== Whole-cell proteome of human EBV-transformed lymphoblastoid cell lines [1-223 of 2686] ==

Lymphoblastoid cell lines are made by infecting blood B cells with Epstein–Barr virus, which immortalizes them. They are a common renewable stand-in for patient cells. The lines here came from people with an autosomal recessive neurodevelopmental syndrome caused by homozygous variants in HERC2, a very large protein with E3 ubiquitin ligase activity, and from matched controls. All lines were pooled to describe what these cells contain.

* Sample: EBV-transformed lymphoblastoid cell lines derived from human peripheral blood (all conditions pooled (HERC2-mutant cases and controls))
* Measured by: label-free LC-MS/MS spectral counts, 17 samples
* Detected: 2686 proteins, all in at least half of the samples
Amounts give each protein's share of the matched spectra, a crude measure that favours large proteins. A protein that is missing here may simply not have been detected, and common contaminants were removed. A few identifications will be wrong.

1. ACTB Actin, cytoplasmic 1 [1.8%]
2. GAPDH Glyceraldehyde-3-phosphate dehydrogenase [1.1%]
3. ENO1 Alpha-enolase [0.85%]
4. EEF1A1 Elongation factor 1-alpha 1 [0.68%]
5. HSPD1 60 kDa heat shock protein, mitochondrial [0.67%]
6. MYH9 Myosin-9 [0.65%]
7. LCP1 Plastin-2 [0.48%]
8. TUBB Tubulin beta chain [0.48%]
9. PRKDC DNA-dependent protein kinase catalytic subunit [0.47%]
10. EEF2 Elongation factor 2 [0.45%]
11. PKM Pyruvate kinase PKM [0.44%]
12. SPTAN1 Spectrin alpha chain, non-erythrocytic 1 [0.42%]
13. HSP90AB1 Heat shock protein HSP 90-beta [0.42%]
14. TLN1 Talin-1 [0.41%]
15. HSPA8 Heat shock cognate 71 kDa protein [0.4%]
16. TUBA1B Tubulin alpha-1B chain [0.38%]
17. CLTC Clathrin heavy chain 1 [0.38%]
18. SPTBN1 Spectrin beta chain, non-erythrocytic 1 [0.37%]
19. ATP5F1B ATP synthase F(1) complex subunit beta, mitochondrial [0.36%]
20. HSP90B1 Endoplasmin [0.33%]
21. ANXA6 Annexin A6 [0.33%]
22. HSP90AA1 Heat shock protein HSP 90-alpha [0.33%]
23. H4C1 Histone H4 [0.28%]
24. IQGAP1 Ras GTPase-activating-like protein IQGAP1 [0.27%]
25. CALR Calreticulin [0.27%]
26. LRPPRC Leucine-rich PPR motif-containing protein, mitochondrial [0.27%]
27. VCP Transitional endoplasmic reticulum ATPase [0.27%]
28. DYNC1H1 Cytoplasmic dynein 1 heavy chain 1 [0.26%]
29. GCN1 Stalled ribosome sensor GCN1 [0.26%]
30. FASN Fatty acid synthase [0.26%]
31. ALDOA Fructose-bisphosphate aldolase A [0.26%]
32. HSPA5 Endoplasmic reticulum chaperone BiP [0.26%]
33. FLNA Filamin-A [0.25%]
34. PFN1 Profilin-1 [0.24%]
35. PGK1 Phosphoglycerate kinase 1 [0.24%]
36. ATP5F1A ATP synthase F(1) complex subunit alpha, mitochondrial [0.22%]
37. HNRNPK Heterogeneous nuclear ribonucleoprotein K [0.22%]
38. KPNB1 Importin subunit beta-1 [0.22%]
39. UBA1 Ubiquitin-like modifier-activating enzyme 1 [0.21%]
40. HSPA9 Stress-70 protein, mitochondrial [0.21%]
41. NCL Nucleolin [0.21%]
42. MX1 Interferon-induced GTP-binding protein Mx1 [0.21%]
43. PDIA3 Protein disulfide-isomerase A3 [0.21%]
44. HNRNPA2B1 Heterogeneous nuclear ribonucleoproteins A2/B1 [0.2%]
45. SNRNP200 U5 small nuclear ribonucleoprotein 200 kDa helicase [0.2%]
46. CCT2 T-complex protein 1 subunit beta [0.2%]
47. DHX9 ATP-dependent RNA helicase A [0.19%]
48. CSE1L Exportin-2 [0.19%]
49. HSPH1 Heat shock protein 105 kDa [0.19%]
50. ACTN4 Alpha-actinin-4 [0.19%]
51. EPRS1 Bifunctional glutamate/proline--tRNA ligase [0.19%]
52. CAND1 Cullin-associated NEDD8-dissociated protein 1 [0.19%]
53. MSN Moesin [0.19%]
54. AARS1 Alanine--tRNA ligase, cytoplasmic [0.19%]
55. LDHA L-lactate dehydrogenase A chain [0.19%]
56. STAT1 Signal transducer and activator of transcription 1-alpha/beta [0.19%]
57. PRPF8 Pre-mRNA-processing-splicing factor 8 [0.18%]
58. GDI2 Rab GDP dissociation inhibitor beta [0.18%]
59. PPIA Peptidyl-prolyl cis-trans isomerase A [0.18%]
60. CCT8 T-complex protein 1 subunit theta [0.18%]
61. HUWE1 E3 ubiquitin-protein ligase HUWE1 [0.18%]
62. TPI1 Triosephosphate isomerase [0.18%]
63. XRCC6 X-ray repair cross-complementing protein 6 [0.18%]
64. PARP1 Poly [ADP-ribose] polymerase 1 [0.18%]
65. HNRNPU Heterogeneous nuclear ribonucleoprotein U [0.18%]
66. CFL1 Cofilin-1 [0.17%]
67. CCT5 T-complex protein 1 subunit epsilon [0.17%]
68. HNRNPM Heterogeneous nuclear ribonucleoprotein M [0.17%]
69. TCP1 T-complex protein 1 subunit alpha [0.17%]
70. CCT7 T-complex protein 1 subunit eta [0.17%]
71. HNRNPA1 Heterogeneous nuclear ribonucleoprotein A1 [0.17%]
72. HYOU1 Hypoxia up-regulated protein 1 [0.17%]
73. IPO5 Importin-5 [0.17%]
74. COPG1 Coatomer subunit gamma-1 [0.17%]
75. HSPA4 Heat shock 70 kDa protein 4 [0.17%]
76. H3C1 Histone H3.1 [0.17%]
77. COPA Coatomer subunit alpha [0.16%]
78. LDHB L-lactate dehydrogenase B chain [0.16%]
79. PSME2 Proteasome activator complex subunit 2 [0.16%]
80. P4HB Protein disulfide-isomerase [0.16%]
81. MKI67 Proliferation marker protein Ki-67 [0.16%]
82. MTHFD1 C-1-tetrahydrofolate synthase, cytoplasmic [0.15%]
83. ACO2 Aconitate hydratase, mitochondrial [0.15%]
84. CCT4 T-complex protein 1 subunit delta [0.15%]
85. OAS2 2'-5'-oligoadenylate synthase 2 [0.15%]
86. PLCG2 1-phosphatidylinositol 4,5-bisphosphate phosphodiesterase gamma-2 [0.15%]
87. SFPQ Splicing factor, proline- and glutamine-rich [0.15%]
88. GPI Glucose-6-phosphate isomerase [0.15%]
89. RPS3 Small ribosomal subunit protein uS3 [0.15%]
90. LAP3 Cytosol aminopeptidase [0.15%]
91. PGAM1 Phosphoglycerate mutase 1 [0.15%]
92. SND1 Staphylococcal nuclease domain-containing protein 1 [0.15%]
93. PDIA4 Protein disulfide-isomerase A4 [0.15%]
94. STIP1 Stress-induced-phosphoprotein 1 [0.15%]
95. PTPN6 Tyrosine-protein phosphatase non-receptor type 6 [0.15%]
96. CAP1 Adenylyl cyclase-associated protein 1 [0.15%]
97. CORO1A Coronin-1A [0.14%]
98. CAD Multifunctional protein CAD [0.14%]
99. EIF3A Eukaryotic translation initiation factor 3 subunit A [0.14%]
100. YWHAE 14-3-3 protein epsilon [0.14%]
101. ACLY ATP-citrate synthase [0.14%]
102. SF3B1 Splicing factor 3B subunit 1 [0.14%]
103. CCT3 T-complex protein 1 subunit gamma [0.14%]
104. H2AZ1 Histone H2A.Z [0.14%]
105. TPR Nucleoprotein TPR [0.14%]
106. RPS4X Small ribosomal subunit protein eS4, X isoform [0.14%]
107. XRCC5 X-ray repair cross-complementing protein 5 [0.14%]
108. TKT Transketolase [0.14%]
109. MCM7 DNA replication licensing factor MCM7 [0.14%]
110. HLA-A HLA class I histocompatibility antigen, A alpha chain [0.14%]
111. ATIC Bifunctional purine biosynthesis protein ATIC [0.14%]
112. FKBP4 Peptidyl-prolyl cis-trans isomerase FKBP4 [0.14%]
113. NPM1 Nucleophosmin [0.14%]
114. RNF213 E3 ubiquitin-protein ligase RNF213 [0.14%]
115. WARS1 Tryptophan--tRNA ligase, cytoplasmic [0.14%]
116. IARS1 Isoleucine--tRNA ligase, cytoplasmic [0.13%]
117. HSPA1A Heat shock 70 kDa protein 1A [0.13%]
118. CCT6A T-complex protein 1 subunit zeta [0.13%]
119. XPO1 Exportin-1 [0.13%]
120. EEF1G Elongation factor 1-gamma [0.13%]
121. HNRNPC Heterogeneous nuclear ribonucleoproteins C1/C2 [0.13%]
122. PPP1CA Serine/threonine-protein phosphatase PP1-alpha catalytic subunit [0.13%]
123. LMNA Prelamin-A/C [0.13%]
124. HNRNPL Heterogeneous nuclear ribonucleoprotein L [0.13%]
125. DDX3X ATP-dependent RNA helicase DDX3X [0.13%]
126. RPN1 Dolichyl-diphosphooligosaccharide--protein glycosyltransferase subunit 1 [0.13%]
127. ILF3 Interleukin enhancer-binding factor 3 [0.13%]
128. TARS1 Threonine--tRNA ligase 1, cytoplasmic [0.13%]
129. EZR Ezrin [0.13%]
130. PTBP1 Polypyrimidine tract-binding protein 1 [0.13%]
131. IFI16 Gamma-interferon-inducible protein 16 [0.12%]
132. PSMD2 26S proteasome non-ATPase regulatory subunit 2 [0.12%]
133. RPL3 Large ribosomal subunit protein uL3 [0.12%]
134. COPB1 Coatomer subunit beta [0.12%]
135. PAICS Bifunctional phosphoribosylaminoimidazole carboxylase/phosphoribosylaminoimidazole succinocarboxamide synthetase [0.12%]
136. EIF5A Eukaryotic translation initiation factor 5A-1 [0.12%]
137. NONO Non-POU domain-containing octamer-binding protein [0.12%]
138. RPL4 Large ribosomal subunit protein uL4 [0.12%]
139. HADHA Trifunctional enzyme subunit alpha, mitochondrial [0.12%]
140. NOP56 Nucleolar protein 56 [0.12%]
141. EIF4G1 Eukaryotic translation initiation factor 4 gamma 1 [0.12%]
142. RPS3A Small ribosomal subunit protein eS1 [0.12%]
143. MCM3 DNA replication licensing factor MCM3 [0.12%]
144. MAP4 Microtubule-associated protein 4 [0.12%]
145. TAGLN2 Transgelin-2 [0.12%]
146. RACK1 Small ribosomal subunit protein RACK1 [0.12%]
147. PRDX1 Peroxiredoxin-1 [0.12%]
148. SERBP1 SERPINE1 mRNA-binding protein 1 [0.12%]
149. WDR1 WD repeat-containing protein 1 [0.12%]
150. LMNB1 Lamin-B1 [0.12%]
151. PABPC1 Polyadenylate-binding protein 1 [0.11%]
152. EIF4A1 Eukaryotic initiation factor 4A-I [0.11%]
153. MATR3 Matrin-3 [0.11%]
154. VIM Vimentin [0.11%]
155. GART Trifunctional purine biosynthetic protein adenosine-3 [0.11%]
156. CANX Calnexin [0.11%]
157. ACTR3 Actin-related protein 3 [0.11%]
158. SYNCRIP Heterogeneous nuclear ribonucleoprotein Q [0.11%]
159. GANAB Neutral alpha-glucosidase AB [0.11%]
160. CLIC1 Chloride intracellular channel protein 1 [0.11%]
161. PDIA6 Protein disulfide-isomerase A6 [0.11%]
162. RARS1 Arginine--tRNA ligase, cytoplasmic [0.11%]
163. STAT3 Signal transducer and activator of transcription 3 [0.11%]
164. ATP1A1 Sodium/potassium-transporting ATPase subunit alpha-1 [0.11%]
165. YWHAZ 14-3-3 protein zeta/delta [0.11%]
166. PGD 6-phosphogluconate dehydrogenase, decarboxylating [0.11%]
167. TRAP1 Heat shock protein 75 kDa, mitochondrial [0.11%]
168. ANXA2 Annexin A2 [0.11%]
169. PCBP1 Poly(rC)-binding protein 1 [0.11%]
170. RNH1 Ribonuclease inhibitor [0.11%]
171. ANXA5 Annexin A5 [0.11%]
172. EIF3C Eukaryotic translation initiation factor 3 subunit C [0.1%]
173. HLA-DRA HLA class II histocompatibility antigen, DR alpha chain [0.1%]
174. DDX17 Probable ATP-dependent RNA helicase DDX17 [0.1%]
175. NUP210 Nuclear pore membrane glycoprotein 210 [0.1%]
176. VARS1 Valine--tRNA ligase [0.1%]
177. PHB1 Prohibitin 1 [0.1%]
178. MDH2 Malate dehydrogenase, mitochondrial [0.1%]
179. KHSRP Far upstream element-binding protein 2 [0.1%]
180. RPL7A Large ribosomal subunit protein eL8 [0.1%]
181. GFPT1 Glutamine--fructose-6-phosphate aminotransferase [isomerizing] 1 [0.1%]
182. RPN2 Dolichyl-diphosphooligosaccharide--protein glycosyltransferase subunit 2 [0.1%]
183. VDAC1 Non-selective voltage-gated ion channel VDAC1 [0.1%]
184. GARS1 Glycine--tRNA ligase [0.1%]
185. SET Protein SET [0.1%]
186. NPEPPS Puromycin-sensitive aminopeptidase [0.1%]
187. MARS1 Methionine--tRNA ligase, cytoplasmic [0.1%]
188. ARPC2 Actin-related protein 2/3 complex subunit 2 [0.1%]
189. FSCN1 Fascin [0.1%]
190. PSME1 Proteasome activator complex subunit 1 [0.1%]
191. TRIM28 Transcription intermediary factor 1-beta [0.1%]
192. DHX15 ATP-dependent RNA helicase DHX15 [0.1%]
193. IDH2 Isocitrate dehydrogenase [NADP], mitochondrial [0.1%]
194. TUFM Elongation factor Tu, mitochondrial [0.1%]
195. NUMA1 Nuclear mitotic apparatus protein 1 [0.1%]
196. PFKP ATP-dependent 6-phosphofructokinase, platelet type [0.099%]
197. MCM6 DNA replication licensing factor MCM6 [0.098%]
198. IMMT MICOS complex subunit MIC60 [0.098%]
199. IMPDH2 Inosine-5'-monophosphate dehydrogenase 2 [0.098%]
200. EFTUD2 116 kDa U5 small nuclear ribonucleoprotein component [0.098%]
201. HNRNPUL2 Heterogeneous nuclear ribonucleoprotein U-like protein 2 [0.097%]
202. ALDH18A1 Delta-1-pyrroline-5-carboxylate synthase [0.097%]
203. EIF4B Eukaryotic translation initiation factor 4B [0.097%]
204. SF3B3 Splicing factor 3B subunit 3 [0.097%]
205. EIF3E Eukaryotic translation initiation factor 3 subunit E [0.097%]
206. ATP2A2 Sarcoplasmic/endoplasmic reticulum calcium ATPase 2 [0.096%]
207. RPLP0 Large ribosomal subunit protein uL10 [0.095%]
208. TXNDC5 Thioredoxin domain-containing protein 5 [0.095%]
209. NAMPT Nicotinamide phosphoribosyltransferase [0.095%]
210. SHMT2 Serine hydroxymethyltransferase, mitochondrial [0.095%]
211. GSTP1 Glutathione S-transferase P [0.094%]
212. PPP2R1A Serine/threonine-protein phosphatase 2A 65 kDa regulatory subunit A alpha isoform [0.094%]
213. MYBBP1A Myb-binding protein 1A [0.094%]
214. AHCY Adenosylhomocysteinase [0.094%]
215. USO1 General vesicular transport factor p115 [0.094%]
216. FUBP1 Far upstream element-binding protein 1 [0.094%]
217. ME2 NAD-dependent malic enzyme, mitochondrial [0.094%]
218. DDX21 Nucleolar RNA helicase 2 [0.093%]
219. MCM2 DNA replication licensing factor MCM2 [0.093%]
220. HDLBP Vigilin [0.093%]
221. DOCK2 Dedicator of cytokinesis protein 2 [0.092%]
222. SEC23B Protein transport protein Sec23B [0.092%]
223. EIF3B Eukaryotic translation initiation factor 3 subunit B [0.092%]

Glycolytic enzymes, cytoskeletal proteins and chaperones lead the list, as expected for a proliferating cell line. The leukocyte-specific actin-bundler plastin-2 (LCP1) and the interferon-induced GTPase MX1 rank high, consistent with the lymphoid origin and the antiviral signalling of EBV-transformed cells. Values are each protein's share of all spectra, not absolute amounts. Spectral counts favour large proteins, so very long proteins such as DNA-PKcs (PRKDC), spectrins and dynein heavy chain rank higher than their molar amounts would suggest.